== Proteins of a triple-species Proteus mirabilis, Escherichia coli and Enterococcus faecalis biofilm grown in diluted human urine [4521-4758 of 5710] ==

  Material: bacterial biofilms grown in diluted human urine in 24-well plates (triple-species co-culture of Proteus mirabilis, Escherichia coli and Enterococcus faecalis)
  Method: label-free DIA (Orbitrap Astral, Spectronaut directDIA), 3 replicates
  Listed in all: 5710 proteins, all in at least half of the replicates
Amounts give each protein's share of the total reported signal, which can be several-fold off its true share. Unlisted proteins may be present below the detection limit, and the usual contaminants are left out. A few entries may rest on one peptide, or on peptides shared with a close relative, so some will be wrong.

rank	id	name	matched species	share (ppm)	detected in
4521	WP_012367841.1	acetolactate decarboxylase		11	3/3
4522	slyX	Protein SlyX	Proteus mirabilis	11	3/3
4523	WP_000444744.1	3',5'-cyclic-AMP phosphodiesterase		11	3/3
4524	WP_000537317.1	hypothetical protein		11	3/3
4525	WP_000459216.1	xanthine dehydrogenase FAD-binding subunit XdhB		11	3/3
4526	menC	o-succinylbenzoate synthase	Escherichia coli	11	3/3
4527	WP_012368643.1			11	3/3
4528	WP_000988709.1	PPC domain-containing DNA-binding protein		11	3/3
4529	WP_004252252.1	glycine betaine/L-proline ABC transporter permease ProW		11	3/3
4530	WP_004247977.1	VOC family protein		11	3/3
4531	queA	S-adenosylmethionine:tRNA ribosyltransferase-isomerase	Escherichia coli	11	3/3
4532	WP_002363169.1	hypothetical protein		11	3/3
4533	WP_001213570.1	5-amino-6-(5-phospho-D-ribitylamino)uracil phosphatase YigB		10	3/3
4534	WP_000600725.1	glutathione-regulated potassium-efflux system oxidoreductase KefF		10	3/3
4535	WP_001296197.1	adenosylcobinamide-GDP ribazoletransferase		10	3/3
4536	WP_000122165.1	TIR domain-containing protein		10	3/3
4537	WP_000406000.1	GNAT family acetyltransferase		10	3/3
4538	WP_000633596.1	pirin family protein		10	3/3
4539	WP_000892031.1	AI-2E family transporter		10	3/3
4540	WP_001273000.1	L-cystine ABC transporter ATP-binding protein TcyN		10	3/3
4541	WP_002356722.1	PadR family transcriptional regulator		10	3/3
4542	WP_012368448.1	OB-fold-containig protein		10	3/3
4543	WP_000422211.1	microcin J25 efflux ABC transporter YojI		10	3/3
4544	WP_001296104.1	YdiH family protein		10	2/3
4545	WP_004243419.1	AI-2E family transporter		10	3/3
4546	WP_001304291.1	VOC family protein		10	3/3
4547	WP_000654598.1	bifunctional biotin--[acetyl-CoA-carboxylase] ligase/biotin operon repressor BirA		10	3/3
4548	WP_004243171.1	AI-2E family transporter YdiK		10	3/3
4549	WP_014525009.1			10	3/3
4550	WP_001294595.1	methionine ABC transporter permease MetI		10	3/3
4551	WP_012367953.1	DUF2569 family protein		10	3/3
4552	WP_002385270.1	hypothetical protein		10	3/3
4553	WP_012367477.1	MFS transporter		10	3/3
4554	WP_012368069.1			10	3/3
4555	WP_001297977.1	L-lactate permease		10	3/3
4556	WP_000968206.1	CidB/LrgB family autolysis modulator		10	3/3
4557	WP_001267270.1	mechanosensitive channel protein		10	3/3
4558	WP_004245556.1	esterase YqiA		10	3/3
4559	WP_004245870.1	BMC domain-containing protein		10	2/3
4560	WP_000917878.1	ribonuclease HI		10	3/3
4561	WP_000132075.1	low affinity tryptophan permease TnaB		10	3/3
4562	WP_000610901.1	Co2+/Mg2+ efflux protein ApaG		10	3/3
4563	WP_000581502.1	IrmA family protein		10	3/3
4564	WP_004249712.1	1,4-dihydroxy-2-naphthoate polyprenyltransferase		10	3/3
4565	WP_000291746.1			10	3/3
4566	WP_000272824.1	glutamate/aspartate ABC transporter permease GltK		10	3/3
4567	WP_001120722.1	diaminopimelate decarboxylase		10	3/3
4568	WP_001077063.1	acyl-CoA synthetase		10	3/3
4569	fadI	3-ketoacyl-CoA thiolase	Escherichia coli	10	3/3
4570	WP_004246474.1	pantetheine-phosphate adenylyltransferase		10	3/3
4571	WP_000213094.1	dimethylsulfoxide reductase iron-sulfur subunit DmsB		10	3/3
4572	WP_004243058.1	PHP domain-containing protein		10	3/3
4573	WP_012368418.1	glycosyltransferase		10	3/3
4574	WP_004252487.1			10	3/3
4575	WP_001228924.1	DsbC family protein		10	3/3
4576	WP_002362972.1	MarR family transcriptional regulator		10	3/3
4577	WP_000002907.1	diacylglycerol kinase		10	3/3
4578	WP_000776191.1	peptidoglycan DD-transpeptidase MrdA		10	3/3
4579	WP_012368905.1	hypothetical protein		10	3/3
4580	WP_021549256.1			10	3/3
4581	WP_002386441.1	6-pyruvoyl-tetrahydropterin synthase-related protein		10	3/3
4582	WP_001175629.1	N-acetylmuramic acid 6-phosphate etherase		10	3/3
4583	WP_001305004.1	YceK/YidQ family lipoprotein		9.9	3/3
4584	WP_000516335.1	SEL1-like repeat protein		9.9	3/3
4585	WP_001185272.1			9.9	3/3
4586	WP_004249959.1			9.9	3/3
4587	WP_023843605.1	NAD-binding protein		9.9	3/3
4588	WP_012368654.1			9.9	3/3
4589	WP_002413943.1			9.9	3/3
4590	WP_004248319.1	RNA polymerase sigma factor FliA		9.9	3/3
4591	yegS	Probable lipid kinase YegS	Escherichia coli	9.9	3/3
4592	WP_000470565.1	cyclic di-GMP phosphodiesterase		9.9	3/3
4593	WP_000279878.1	tyrosine-type recombinase/integrase		9.9	3/3
4594	rpmI	Large ribosomal subunit protein bL35	Proteus mirabilis	9.9	3/3
4595	WP_001034089.1	serine protease autotransporter toxin Sat		9.8	3/3
4596	WP_004244453.1	molybdate ABC transporter permease subunit		9.8	3/3
4597	WP_012367574.1			9.8	3/3
4598	WP_012368563.1			9.8	3/3
4599	WP_012368913.1	hypothetical protein		9.8	3/3
4600	WP_004244475.1	molybdopterin synthase sulfur carrier subunit		9.8	3/3
4601	WP_000784838.1	cytochrome c peroxidase		9.8	3/3
4602	WP_004249858.1	adenine-specific DNA-methyltransferase		9.8	3/3
4603	WP_000139520.1			9.8	3/3
4604	WP_002355232.1	HAD family phosphatase		9.8	3/3
4605	WP_001443132.1	M16 family metallopeptidase		9.8	3/3
4606	WP_000226409.1	glyoxylate bypass operon transcriptional repressor IclR		9.7	3/3
4607	WP_004247996.1	TetR family transcriptional regulator		9.7	3/3
4608	WP_001051732.1	oligogalacturonate lyase family protein		9.7	3/3
4609	WP_012368017.1			9.7	3/3
4610	WP_000853256.1	GlcG family protein		9.7	3/3
4611	WP_012367883.1	SDR family oxidoreductase		9.7	3/3
4612	WP_000899583.1	envelope biogenesis factor ElyC		9.7	3/3
4613	WP_001443194.1	Fe(3+)-siderophore ABC transporter permease		9.7	3/3
4614	WP_041707123.1			9.7	3/3
4615	dnaE	DNA polymerase III subunit alpha	Escherichia coli	9.7	3/3
4616	WP_000514241.1	IclR family transcriptional regulator YiaJ		9.7	3/3
4617	WP_000065791.1	glutaredoxin-dependent arsenate reductase		9.7	3/3
4618	WP_001238241.1			9.6	2/3
4619	WP_004246877.1	hydrolase		9.6	3/3
4620	WP_000756838.1	cell division protein YceG		9.6	3/3
4621	WP_004247268.1	zinc metalloprotease HtpX		9.6	3/3
4622	WP_000673932.1	exodeoxyribonuclease III		9.6	3/3
4623	rnhB	Ribonuclease HII	Proteus mirabilis	9.6	3/3
4624	WP_000573324.1	PTS glucitol/sorbitol transporter subunit IIC		9.6	2/3
4625	yqhA	UPF0114 protein YqhA	Escherichia coli	9.6	2/3
4626	WP_014524962.1			9.6	3/3
4627	WP_001304537.1			9.6	3/3
4628	WP_001244821.1	type 1 fimbria minor subunit FimF		9.6	3/3
4629	WP_000111240.1	2-octaprenyl-6-methoxyphenyl hydroxylase		9.6	3/3
4630	WP_002361424.1	alpha/beta hydrolase		9.6	3/3
4631	WP_004245160.1	phosphate regulon sensor histidine kinase PhoR		9.6	3/3
4632	WP_000891353.1	lipopolysaccharide assembly protein LapB		9.5	3/3
4633	WP_000434038.1	GntR family transcriptional regulator		9.5	3/3
4634	WP_002356857.1	sensor histidine kinase		9.5	3/3
4635	WP_001238867.1	DNA helicase Rep		9.5	3/3
4636	WP_012367701.1			9.5	3/3
4637	WP_001296131.1	ribonuclease D		9.5	3/3
4638	WP_002413688.1	hypothetical protein		9.5	3/3
4639	WP_000703959.1	YidH family protein		9.5	3/3
4640	WP_004244465.1	dethiobiotin synthase		9.5	3/3
4641	WP_000598641.1	two-component system response regulator BtsR		9.5	3/3
4642	WP_002381011.1			9.5	3/3
4643	WP_000026117.1	glycolate oxidase subunit GlcD		9.4	3/3
4644	WP_012368347.1			9.4	3/3
4645	WP_000060112.1	DNA replication/repair protein RecF		9.4	3/3
4646	WP_000609663.1	fumarate reductase subunit FrdD		9.4	3/3
4647	dcuC	Anaerobic C4-dicarboxylate transporter DcuC	Escherichia coli	9.4	3/3
4648	nuoH	NADH-quinone oxidoreductase subunit H	Proteus mirabilis	9.4	3/3
4649	WP_012367510.1	nucleoside triphosphate pyrophosphohydrolase		9.4	3/3
4650	WP_004249682.1	gamma carbonic anhydrase family protein		9.4	3/3
4651	WP_000732519.1	two-component system sensor histidine kinase RstB		9.4	3/3
4652	WP_004242584.1	metal ABC transporter permease		9.3	3/3
4653	WP_000288390.1	DNA-3-methyladenine glycosylase 2		9.3	3/3
4654	WP_012368111.1			9.3	3/3
4655	WP_004243022.1	electron transport complex subunit RsxD		9.3	3/3
4656	WP_004242917.1	N(4)-acetylcytidine aminohydrolase		9.3	3/3
4657	WP_004242803.1	YnbE family lipoprotein		9.3	3/3
4658	WP_001304723.1	beta-ketoacyl synthase chain length factor		9.3	3/3
4659	WP_001225077.1	cellulose synthase complex outer membrane protein BcsC		9.3	3/3
4660	cysJ	Sulfite reductase [NADPH] flavoprotein alpha-component	Escherichia coli	9.2	3/3
4661	WP_001032962.1	exopolygalacturonate lyase		9.2	3/3
4662	WP_000437935.1	NUDIX hydrolase YfcD		9.2	3/3
4663	WP_012367852.1			9.2	3/3
4664	WP_001018494.1	sodium/proline symporter PutP		9.2	3/3
4665	WP_012367586.1			9.2	3/3
4666	rluF	Dual-specificity RNA pseudouridine synthase RluF	Escherichia coli	9.2	3/3
4667	WP_012367848.1			9.2	3/3
4668	cya	Adenylate cyclase	Proteus mirabilis	9.2	3/3
4669	WP_000011644.1	carbon-nitrogen hydrolase family protein YobB		9.2	3/3
4670	WP_000944256.1	exodeoxyribonuclease X		9.1	2/3
4671	WP_000918039.1	nitrate/nitrite two-component system sensor histidine kinase NarX		9.1	3/3
4672	WP_000763524.1	bifunctional anthranilate synthase glutamate amidotransferase component TrpG/anthranilate phosphoribosyltransferase TrpD		9.1	3/3
4673	WP_000654298.1	site-specific integrase		9.1	3/3
4674	WP_000115888.1	ClbS/DfsB family four-helix bundle protein		9.1	3/3
4675	WP_001298606.1	dienelactone hydrolase family protein		9.1	3/3
4676	WP_000450473.1	HAAAP family serine/threonine permease SdaC		9.1	3/3
4677	WP_001065497.1	stress response kinase SrkA		9.1	3/3
4678	WP_004246732.1	dipeptide/oligopeptide/nickel ABC transporter ATP-binding protein		9.1	3/3
4679	WP_004243493.1	flagella biosynthesis regulatory protein FliZ		9.1	3/3
4680	WP_000176192.1	glycine cleavage system transcriptional repressor		9.1	3/3
4681	WP_000816188.1	hypothetical protein		9.1	3/3
4682	wecF	TDP-N-acetylfucosamine:lipid II N-acetylfucosaminyltransferase	Escherichia coli	9.1	3/3
4683	WP_000237947.1	amino-acid N-acetyltransferase		9	3/3
4684	WP_002414046.1			9	3/3
4685	feoC	Probable [Fe-S]-dependent transcriptional repressor	Proteus mirabilis	9	3/3
4686	WP_001235780.1	DNA topoisomerase III		9	3/3
4687	WP_000540994.1	(S)-ureidoglycine aminohydrolase		9	3/3
4688	WP_002382114.1	amino acid ABC transporter permease		9	3/3
4689	WP_000216207.1	PTS glucitol/sorbitol transporter subunit IIA		9	2/3
4690	WP_001218910.1	integrase arm-type DNA-binding domain-containing protein		9	3/3
4691	WP_000198473.1	beta-ketoacyl-ACP synthase		9	2/3
4692	WP_000175635.1	protein adenylyltransferase SelO		9	3/3
4693	WP_012368004.1	fimbria/pilus outer membrane usher protein		9	3/3
4694	WP_122083113.1	HTH-type transcriptional repressor FabR		9	3/3
4695	xerC	Tyrosine recombinase XerC	Proteus mirabilis	9	3/3
4696	WP_012367962.1			8.9	3/3
4697	WP_001304849.1	DUF2058 domain-containing protein		8.9	3/3
4698	WP_001116468.1	2-dehydro-3-deoxy-6-phosphogalactonate aldolase		8.9	3/3
4699	rsmF	Ribosomal RNA small subunit methyltransferase F	Escherichia coli	8.9	3/3
4700	WP_002413302.1			8.9	3/3
4701	WP_001304814.1	bacteriophage adsorption protein NfrA		8.9	3/3
4702	WP_012368084.1			8.9	3/3
4703	ruvC	Crossover junction endodeoxyribonuclease RuvC	Proteus mirabilis	8.8	3/3
4704	WP_000845407.1	H(+)/Cl(-) exchange transporter ClcA		8.8	3/3
4705	WP_012368340.1	NUDIX domain-containing protein		8.8	3/3
4706	WP_004245096.1	muropeptide MFS transporter AmpG		8.8	3/3
4707	WP_000098433.1	muropeptide MFS transporter AmpG		8.8	3/3
4708	WP_001314342.1	YjbF family lipoprotein		8.8	3/3
4709	WP_000901082.1	VOC family protein		8.8	3/3
4710	WP_001131332.1	VOC family metalloprotein YjdN		8.8	3/3
4711	WP_000770889.1	colanic acid biosynthesis pyruvyl transferase WcaK		8.8	3/3
4712	WP_000110076.1			8.8	3/3
4713	WP_004242883.1	two-component system sensor histidine kinase KdpD		8.8	3/3
4714	yciC	UPF0259 membrane protein YciC	Escherichia coli	8.8	3/3
4715	ubiG	Ubiquinone biosynthesis O-methyltransferase	Escherichia coli	8.7	3/3
4716	WP_001443123.1	stress response translation initiation inhibitor YciH		8.7	3/3
4717	WP_002356631.1	hypothetical protein		8.7	3/3
4718	WP_232504887.1			8.7	3/3
4719	WP_000050328.1	citrate/succinate antiporter CitT		8.7	3/3
4720	WP_004244479.1	ABC transporter permease		8.7	3/3
4721	WP_000969092.1	DNA-binding transcriptional regulator UidR		8.7	3/3
4722	WP_004243552.1	chemotaxis response regulator protein-glutamate methylesterase		8.7	3/3
4723	WP_002393835.1	HAMP domain-containing sensor histidine kinase		8.7	3/3
4724	bioH	Pimeloyl-[acyl-carrier protein] methyl ester esterase	Escherichia coli	8.7	3/3
4725	WP_000939207.1	lipoprotein YdjY		8.7	3/3
4726	WP_041707208.1	hypothetical protein		8.7	3/3
4727	WP_000497518.1	cupin domain-containing protein		8.6	3/3
4728	WP_004252674.1	monofunctional biosynthetic peptidoglycan transglycosylase		8.6	3/3
4729	WP_004243455.1	hypothetical protein		8.6	3/3
4730	WP_004248273.1	response regulator		8.6	3/3
4731	WP_012368147.1			8.6	3/3
4732	WP_000128847.1	ATP-dependent DNA helicase		8.6	3/3
4733	WP_014525000.1			8.6	3/3
4734	WP_000768217.1	F1C fimbrial major subunit FocA		8.6	3/3
4735	WP_000699726.1	colanic acid biosynthesis fucosyltransferase WcaI		8.6	3/3
4736	leuD	3-isopropylmalate dehydratase small subunit	Proteus mirabilis	8.6	3/3
4737	WP_001296434.1	glycerate 2-kinase		8.6	3/3
4738	WP_000042538.1	excinuclease ABC subunit UvrB		8.6	3/3
4739	xseA	Exodeoxyribonuclease 7 large subunit	Escherichia coli	8.6	3/3
4740	WP_000900959.1	YdbH family protein		8.6	3/3
4741	WP_012368445.1	hypothetical protein		8.6	3/3
4742	WP_012368011.1			8.6	3/3
4743	WP_001171873.1	pantetheine-phosphate adenylyltransferase		8.6	3/3
4744	WP_012368420.1	hydrogenase 4 subunit D		8.6	3/3
4745	lnt	Apolipoprotein N-acyltransferase	Escherichia coli	8.6	3/3
4746	WP_004245532.1	bifunctional tRNA pseudouridine(32) synthase/23S rRNA pseudouridine(746) synthase RluA		8.6	3/3
4747	WP_004245431.1	LysR family transcriptional regulator		8.5	3/3
4748	WP_001293612.1	histidine ABC transporter ATP-binding protein HisP		8.5	3/3
4749	WP_001056695.1	DNA-binding transcriptional regulator HexR		8.5	3/3
4750	rsxC	Ion-translocating oxidoreductase complex subunit C	Escherichia coli	8.5	3/3
4751	WP_002364074.1	PTS sugar transporter subunit IIB		8.5	3/3
4752	WP_001058323.1	hydrogenase 1 small subunit		8.5	3/3
4753	WP_000432970.1	transcriptional regulator AsnC		8.5	3/3
4754	WP_001277222.1	DUF167 family protein YggU		8.5	3/3
4755	WP_001338090.1	head decoration protein		8.5	2/3
4756	WP_012367991.1	PLP-dependent aminotransferase family protein		8.5	3/3
4757	WP_000703882.1	ureidoglycolate dehydrogenase		8.5	2/3
4758	WP_012368282.1			8.5	3/3